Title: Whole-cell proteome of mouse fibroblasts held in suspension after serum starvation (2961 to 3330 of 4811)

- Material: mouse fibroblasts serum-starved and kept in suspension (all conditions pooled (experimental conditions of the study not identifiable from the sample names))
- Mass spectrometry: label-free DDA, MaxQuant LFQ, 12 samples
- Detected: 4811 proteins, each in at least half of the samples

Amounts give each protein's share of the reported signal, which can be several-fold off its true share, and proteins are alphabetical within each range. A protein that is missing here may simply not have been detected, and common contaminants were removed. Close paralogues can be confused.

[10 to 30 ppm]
symbol	description
5730455P16Rik	Protein Njmu-R1
Aarsd1	Alanyl-tRNA editing protein Aarsd1
Abitram	Protein Abitram
Acot8	Acyl-coenzyme A thioesterase 8
Acsf3	Malonate--CoA ligase ACSF3, mitochondrial
Acsl1	Long-chain-fatty-acid--CoA ligase 1
Actr10	Actin-related protein 10
Adam9	Disintegrin and metalloproteinase domain-containing protein 9
Add3	Gamma-adducin
Akt1	RAC-alpha serine/threonine-protein kinase
Akt1s1	Proline-rich AKT1 substrate 1
Alkbh5	RNA demethylase ALKBH5
Anapc2	Anaphase-promoting complex subunit 2
Ano10	Anoctamin-10
Arap1	Arf-GAP with Rho-GAP domain, ANK repeat and PH domain-containing protein 1
Arhgef7	Rho guanine nucleotide exchange factor 7
Arl8a	ADP-ribosylation factor-like protein 8A
Arln	Sarcoplasmic/endoplasmic reticulum calcium ATPase regulator ARLN
Arrb2	Beta-arrestin-2
Asap1	Arf-GAP with SH3 domain, ANK repeat and PH domain-containing protein 1
Asl	Argininosuccinate lyase
Atf1/Crem	Cyclic AMP-dependent transcription factor ATF-1
Atg4b	Cysteine protease ATG4B
Bag1	BAG family molecular chaperone regulator 1
Bcs1l	Mitochondrial chaperone BCS1
Bid	BH3-interacting domain death agonist
Birc5	Baculoviral IAP repeat-containing protein 5
Brk1	Protein BRICK1
Btaf1	B-TFIID TATA-box binding protein associated factor 1
Cactin	Splicing factor Cactin
Casp8	Caspase-8
Cbx8	Chromobox protein homolog 8
Ccdc86	Coiled-coil domain-containing protein 86
Ccna2	Cyclin-A2
Ccnb2	G2/mitotic-specific cyclin-B2
Ccnl1	Cyclin-L1
Cdc123	Translation initiation factor eIF2 assembly protein
Cdc42bpb	Serine/threonine-protein kinase MRCK beta
Cdc42se2	CDC42 small effector protein 2
Cdk5rap3	CDK5 regulatory subunit-associated protein 3
Cdk7	Cyclin-dependent kinase 7
Cdyl	Chromodomain Y-like protein
Cep131	Centrosomal protein of 131 kDa
Cers5	Ceramide synthase 5
Chmp2a	Charged multivesicular body protein 2a
Ciao1	Probable cytosolic iron-sulfur protein assembly protein CIAO1
Ciao2b	Cytosolic iron-sulfur assembly component 2B
Cisd2	CDGSH iron-sulfur domain-containing protein 2
Ckap2	Cytoskeleton-associated protein 2
Clasp2	CLIP-associating protein 2
Cnot3	CCR4-NOT transcription complex subunit 3
Col4a1	Collagen alpha-1(IV) chain
Cox15	Heme A synthase COX15
Cp	Ceruloplasmin
Cpd	Carboxypeptidase D
Cpne2	Copine-2
Cpq	Carboxypeptidase Q
Crlf3	Cytokine receptor-like factor 3
Csk	Tyrosine-protein kinase CSK
Ctbp2	C-terminal-binding protein 2
Ctdspl2	CTD small phosphatase-like protein 2
Cxadr	Coxsackievirus and adenovirus receptor homolog
Cyb5a	Cytochrome b5
Cyb5r1	NADH-cytochrome b5 reductase 1
Daxx	Death domain-associated protein 6
Dcaf8	DDB1- and CUL4-associated factor 8
Dctn3	Dynactin subunit 3
Dennd10	DENN domain-containing protein 10
Derl1	Derlin-1
Dhcr7	7-dehydrocholesterol reductase
Dhodh	Dihydroorotate dehydrogenase (quinone), mitochondrial
Dhrs13	Dehydrogenase/reductase SDR family member 13
Dhrs7b	Dehydrogenase/reductase SDR family member 7B
Dip2b	Disco-interacting protein 2 homolog B
Dnajc5	DnaJ homolog subfamily C member 5
Dock1	Dedicator of cytokinesis protein 1
Dph2	2-(3-amino-3-carboxypropyl)histidine synthase subunit 2
Dpm3	Dolichol-phosphate mannosyltransferase subunit 3
Dr1	Protein Dr1
Dusp3	Dual specificity protein phosphatase 3
Ech1	Delta(3,5)-Delta(2,4)-dienoyl-CoA isomerase, mitochondrial
Efl1	Elongation factor-like GTPase 1
Elp2	Elongator complex protein 2
Elp4	Elongator complex protein 4
Emc4	ER membrane protein complex subunit 4
Ensa	Alpha-endosulfine
Eral1	GTPase Era, mitochondrial
Eya3	Protein phosphatase EYA3
Ezh2	Histone-lysine N-methyltransferase EZH2
Fadd	FAS-associated death domain protein
Fah	Fumarylacetoacetase
Fahd1	Oxaloacetate tautomerase FAHD1, mitochondrial
Fam136a	Protein FAM136A
Fam210a	Protein FAM210A
Fam3c	Protein FAM3C
Fbxo2	F-box only protein 2
Fcf1	rRNA-processing protein FCF1 homolog
Fnbp1l	Formin-binding protein 1-like
Fnta	Protein farnesyltransferase/geranylgeranyltransferase type-1 subunit alpha
Foxp1	Forkhead box protein P1
Gadd45gip1	Large ribosomal subunit protein mL64
Gatd1	Glutamine amidotransferase-like class 1 domain-containing protein 1
Gga2	ADP-ribosylation factor-binding protein GGA2
Ggcx	Vitamin K-dependent gamma-carboxylase
Gipc1	PDZ domain-containing protein GIPC1
Gla	Alpha-galactosidase A
Gltp	Glycolipid transfer protein
Gmppb	Mannose-1-phosphate guanylyltransferase catalytic subunit beta
Gmpr2	GMP reductase 2
Gna13	Guanine nucleotide-binding protein subunit alpha-13
Gpx1	Glutathione peroxidase 1
Gpx8	Probable glutathione peroxidase 8
Gstm5	Glutathione S-transferase Mu 5
Gtf2e1	General transcription factor IIE subunit 1
Gtf2e2	General transcription factor IIE subunit 2
Gulp1	PTB domain-containing engulfment adapter protein 1
Hars2	Histidine--tRNA ligase, mitochondrial
Haus6	HAUS augmin-like complex, subunit 6
Haus7	HAUS augmin-like complex subunit 7
Heatr5a	HEAT repeat-containing protein 5A
Heatr5b	HEAT repeat-containing protein 5B
Hectd1	E3 ubiquitin-protein ligase HECTD1
Hexa	Beta-hexosaminidase subunit alpha
Hexb	Beta-hexosaminidase subunit beta
Hpf1	Histone PARylation factor 1
Hsdl2	Hydroxysteroid dehydrogenase-like protein 2
Hspbap1	HSPB1-associated protein 1
Hycc1	Hyccin
Ifi211	Interferon-activable protein 211
Ifi30	Gamma-interferon-inducible lysosomal thiol reductase
Igf2r	Cation-independent mannose-6-phosphate receptor
Ikbkb	Inhibitor of nuclear factor kappa-B kinase subunit beta
Impdh1	Inosine-5'-monophosphate dehydrogenase 1
Ing4	Inhibitor of growth protein 4
Ints11	Integrator complex subunit 11
Ints5	Integrator complex subunit 5
Iscu	Iron-sulfur cluster assembly enzyme ISCU
Jak1	Tyrosine-protein kinase JAK1
Jmjd6	Bifunctional arginine demethylase and lysyl-hydroxylase JMJD6
Kcmf1	E3 ubiquitin-protein ligase KCMF1
Kif18b	Kinesin-like protein KIF18B
Kif22	Kinesin-like protein KIF22
Kifbp	KIF-binding protein
Kntc1	Kinetochore-associated protein 1
Kras	GTPase KRas
Kti12	Protein KTI12 homolog
Lamb2	Laminin subunit beta-2
Lamtor2	Ragulator complex protein LAMTOR2
Lancl1	Glutathione S-transferase LANCL1
Lemd2	LEM domain-containing protein 2
Leo1	RNA polymerase-associated protein LEO1
Llph	Protein LLP homolog
Lonp2	Lon protease homolog 2, peroxisomal
Lpcat1	Lysophosphatidylcholine acyltransferase 1
Lpcat3	Lysophospholipid acyltransferase 5
Lrch4	Leucine-rich repeat and calponin homology domain-containing protein 4
Lrrfip2	Leucine-rich repeat flightless-interacting protein 2
Ltv1	Protein LTV1 homolog
Luzp1	Leucine zipper protein 1
Maff	Transcription factor MafF
Map1a	Microtubule-associated protein 1A
Map2k4	Dual specificity mitogen-activated protein kinase kinase 4
Map4k4	Mitogen-activated protein kinase kinase kinase kinase 4
Mapk8ip3	C-Jun-amino-terminal kinase-interacting protein 3
Mboat7	Membrane-bound acylglycerophosphatidylinositol O-acyltransferase MBOAT7
Mcrip1	Mapk-regulated corepressor-interacting protein 1
Med15	Mediator of RNA polymerase II transcription subunit 15
Med16	Mediator of RNA polymerase II transcription subunit 16
Med9	Mediator of RNA polymerase II transcription subunit 9
Melk	Maternal embryonic leucine zipper kinase
Mettl3	N(6)-adenosine-methyltransferase catalytic subunit METTL3
Mex3d	RNA-binding protein MEX3D
Mon2	Protein MON2 homolog
Mpi	Mannose-6-phosphate isomerase
Mrpl17	Large ribosomal subunit protein bL17m
Mrpl18	Large ribosomal subunit protein uL18m
Mrpl20	Large ribosomal subunit protein bL20m
Mrpl21	Large ribosomal subunit protein bL21m
Mrpl53	Large ribosomal subunit protein mL53
Mrpl55	Large ribosomal subunit protein mL55
Mrps18a	Large ribosomal subunit protein mL66
Mrps18b	Small ribosomal subunit protein mS40
Mrps21	Small ribosomal subunit protein bS21m
Mrps28	Small ribosomal subunit protein bS1m
Mrtfa	Myocardin-related transcription factor A
Mtmr2	Phosphatidylinositol-3,5-bisphosphate 3-phosphatase MTMR2
Mvb12a	Multivesicular body subunit 12A
Mvd	Diphosphomevalonate decarboxylase
Mxra7	Matrix-remodeling-associated protein 7
Mylk	Myosin light chain kinase, smooth muscle
Naa20	N-alpha-acetyltransferase 20
Naa35	N-alpha-acetyltransferase 35, NatC auxiliary subunit
Naa40	N-alpha-acetyltransferase 40
Nacc1	Nucleus accumbens-associated protein 1
Naf1	H/ACA ribonucleoprotein complex non-core subunit NAF1
Ncdn	Neurochondrin
Ndufb6	NADH dehydrogenase [ubiquinone] 1 beta subcomplex subunit 6
Ndufv3	NADH:ubiquinone oxidoreductase core subunit V3
Nedd8	Ubiquitin-like protein NEDD8
Nepro	Nucleolus and neural progenitor protein
Nfat5	Nuclear factor of activated T-cells 5
Nfyc	Nuclear transcription factor Y subunit gamma
Nkrf	NF-kappa-B-repressing factor
Nmi	N-myc-interactor
Nmt2	Glycylpeptide N-tetradecanoyltransferase 2
Nob1	RNA-binding protein NOB1
Nsd2	Histone-lysine N-methyltransferase NSD2
Nsun5	28S rRNA (cytosine-C(5))-methyltransferase
Ntmt1	N-terminal Xaa-Pro-Lys N-methyltransferase 1
Nudcd2	NudC domain-containing protein 2
Nudt19	Acyl-coenzyme A diphosphatase NUDT19
Nusap1	Nucleolar and spindle-associated protein 1
Oas2	2'-5'-oligoadenylate synthase 2
Oasl2	2'-5'-oligoadenylate synthase-like protein 2
Oga	Protein O-GlcNAcase
Opa3	Optic atrophy 3 protein homolog
Orc2	Origin recognition complex subunit 2
Orc3	Origin recognition complex subunit 3
Orc4	Origin recognition complex subunit 4
Os9	Protein OS-9
Osbpl11	Oxysterol-binding protein-related protein 11
Osbpl8	Oxysterol-binding protein-related protein 8
Osbpl9	Oxysterol-binding protein-related protein 9
Otud7b/Otud7a	OTU domain-containing protein 7B
Oxa1l	Mitochondrial inner membrane protein OXA1L
Pak1	Serine/threonine-protein kinase PAK 1
Pard3	Partitioning defective 3 homolog
Pccb	Propionyl-CoA carboxylase beta chain, mitochondrial
Pdcd10	Programmed cell death protein 10
Pdlim2	PDZ and LIM domain protein 2
Pdpr	Pyruvate dehydrogenase phosphatase regulatory subunit, mitochondrial
Pex19	Peroxisomal biogenesis factor 19
Pex3	Peroxisomal biogenesis factor 3
Pex5	Peroxisomal targeting signal 1 receptor
Pgm3	Phosphoacetylglucosamine mutase
Phf6	PHD finger protein 6
Pi4ka	Phosphatidylinositol 4-kinase alpha
Pip4k2b	Phosphatidylinositol 5-phosphate 4-kinase type-2 beta
Pip4p2	Type 2 phosphatidylinositol 4,5-bisphosphate 4-phosphatase
Plbd2	Putative phospholipase B-like 2
Plk1	Serine/threonine-protein kinase PLK1
Polr2i	DNA-directed RNA polymerase II subunit RPB9
Ppp1r12c	Protein phosphatase 1 regulatory subunit 12C
Ppp2r5c	Serine/threonine-protein phosphatase 2A 56 kDa regulatory subunit gamma isoform
Ppp3cb	Serine/threonine-protein phosphatase 2B catalytic subunit beta isoform
Ppp3r1	Calcineurin subunit B type 1
Ppp6r1	Serine/threonine-protein phosphatase 6 regulatory subunit 1
Prrc2b	Proline-rich coiled-coil 2B
Prrx1	Paired mesoderm homeobox protein 1
Ptpn13	Tyrosine-protein phosphatase non-receptor type 13
Pvr	Poliovirus receptor
Q80X32	UPF0461 protein C5orf24 homolog
Qtrt1	Queuine tRNA-ribosyltransferase catalytic subunit 1
Rab23	Ras-related protein Rab-23
Rab3gap1	Rab3 GTPase-activating protein catalytic subunit
Rab3gap2	Rab3 GTPase-activating protein non-catalytic subunit
Rab9a	Ras-related protein Rab-9A
Rala	Ras-related protein Ral-A
Ranbp9	Ran-binding protein 9
Rars2	Probable arginine--tRNA ligase, mitochondrial
Rbm34	RNA-binding protein 34
Rbm5	RNA-binding protein 5
Reps1	RalBP1-associated Eps domain-containing protein 1
Ripk1	Receptor-interacting serine/threonine-protein kinase 1
Ripk3	Receptor-interacting serine/threonine-protein kinase 3
Ripor1	Rho family-interacting cell polarization regulator 1
Rnf114	E3 ubiquitin-protein ligase RNF114
Rnf40	E3 ubiquitin-protein ligase BRE1B
Rpe	Ribulose-phosphate 3-epimerase
Rptor	Regulatory-associated protein of mTOR
Rrp15	RRP15-like protein
Sap30bp	SAP30-binding protein
Sbno1	Protein strawberry notch homolog 1
Scaf1	Splicing factor, arginine/serine-rich 19
Scarb1	Scavenger receptor class B member 1
Sccpdh	Saccharopine dehydrogenase-like oxidoreductase
Scyl2	SCY1-like protein 2
Sdf2l1	Stromal cell-derived factor 2-like protein 1
Sdhc	Succinate dehydrogenase cytochrome b560 subunit, mitochondrial
Sec24a	Protein transport protein Sec24A
Senp7	Sentrin-specific protease 7
Setd3	Actin-histidine N-methyltransferase
Slc1a4	Neutral amino acid transporter A
Slc25a22	Mitochondrial glutamate carrier 1
Slc38a1	Sodium-coupled neutral amino acid symporter 1
Slc44a1	Choline transporter-like protein 1
Slc6a9	Sodium- and chloride-dependent glycine transporter 1
Smad5	Mothers against decapentaplegic homolog 5
Smap	Small acidic protein
Smarcad1	SWI/SNF-related matrix-associated actin-dependent regulator of chromatin subfamily A containing DEAD/H box 1
Smg1	Serine/threonine-protein kinase SMG1
Smn1	Survival motor neuron protein
Smpd2	Sphingomyelin phosphodiesterase 2
Snapin	SNARE-associated protein Snapin
Snx7	Sorting nexin-7
Sord	Sorbitol dehydrogenase
Sp3	Transcription factor Sp3
Specc1	Cytospin-B
Spg21	Maspardin
Sptlc2	Serine palmitoyltransferase 2
Sqor	Sulfide:quinone oxidoreductase, mitochondrial
Stim1	Stromal interaction molecule 1
Strip1	Striatin-interacting protein 1
Strn4	Striatin-4
Sugp1	SURP and G-patch domain-containing protein 1
Supv3l1	ATP-dependent RNA helicase SUPV3L1, mitochondrial
Swap70	Switch-associated protein 70
Syap1	Synapse-associated protein 1
Synj1	Synaptojanin-1
Tacc1	Transforming acidic coiled-coil-containing protein 1
Taf10	Transcription initiation factor TFIID subunit 10
Tbc1d10b	TBC1 domain family member 10B
Tbc1d13	TBC1 domain family member 13
Tbcc	Tubulin-specific chaperone C
Tbl1xr1	F-box-like/WD repeat-containing protein TBL1XR1
Tdrd7	Tudor domain-containing protein 7
Terf2	Telomeric repeat-binding factor 2
Terf2ip	Telomeric repeat-binding factor 2-interacting protein 1
Tfb1m	Dimethyladenosine transferase 1, mitochondrial
Thumpd1	THUMP domain-containing protein 1
Timm10	Mitochondrial import inner membrane translocase subunit Tim10
Timm23	Mitochondrial import inner membrane translocase subunit Tim23
Tmbim6	Bax inhibitor 1
Tmed5	Transmembrane emp24 domain-containing protein 5
Tmem109	Voltage-gated monoatomic cation channel TMEM109
Tmem11	Transmembrane protein 11, mitochondrial
Tmem176b	Transmembrane protein 176B
Tmem87a	Transmembrane protein 87A
Tom1	Target of Myb1 membrane trafficking protein
Topbp1	DNA topoisomerase 2-binding protein 1
Tor3a	Torsin-3A
Tox4	TOX high mobility group box family member 4
Tpbg	Trophoblast glycoprotein
Tppp3	Tubulin polymerization-promoting protein family member 3
Trappc6b	Trafficking protein particle complex subunit 6B
Trim25	E3 ubiquitin/ISG15 ligase TRIM25
Tsc1	Hamartin
Tsr2	Pre-rRNA-processing protein TSR2 homolog
Twsg1	Twisted gastrulation protein homolog 1
Txndc9	Thioredoxin domain-containing protein 9
Uap1	UDP-N-acetylhexosamine pyrophosphorylase
Uba5	Ubiquitin-like modifier-activating enzyme 5
Ubl7	Ubiquitin-like protein 7
Unc119b	Protein unc-119 homolog B
Upf2	Regulator of nonsense transcripts 2
Uprt	Uracil phosphoribosyltransferase homolog
Usp8	Ubiquitin carboxyl-terminal hydrolase 8
Vars2	Valine--tRNA ligase, mitochondrial
Vasn	Vasorin
Vma22	Vacuolar ATPase assembly protein VMA22
Vps13c	Intermembrane lipid transfer protein VPS13C
Vps25	Vacuolar protein-sorting-associated protein 25
Vps26c	Vacuolar protein sorting-associated protein 26C
Vps33a	Vacuolar protein sorting-associated protein 33A
Vps45	Vacuolar protein sorting-associated protein 45
Vps4a	Vacuolar protein sorting-associated protein 4A
Vps50	Syndetin
Vrk2	Serine/threonine-protein kinase VRK2
Wbp2	WW domain-binding protein 2
Wdr70	WD repeat-containing protein 70
Wt1	Wilms tumor protein homolog
Wwc2	Protein WWC2
Yipf4	Protein YIPF4
Ykt6	Synaptobrevin homolog YKT6
Ythdc1	YTH domain-containing protein 1
Zfp36l2	mRNA decay activator protein ZFP36L2
Znf148	Zinc finger protein 148
Znf280d	Zinc finger protein 280D
Znf830	Zinc finger protein 830
Zwilch	Protein zwilch homolog